**Methyl acetoacetate**

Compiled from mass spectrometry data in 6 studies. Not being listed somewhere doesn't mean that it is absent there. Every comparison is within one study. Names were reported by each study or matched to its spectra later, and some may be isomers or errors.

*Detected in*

• blood serum (Homo sapiens)  1 study
• urine (Homo sapiens)  1 study
• CD8+ T cells (Mus musculus)  1 study
• tumor-associated myeloid cells (Mus musculus)  1 study
• blood plasma (Mus musculus)  1 study
• blood serum (Mus musculus)  1 study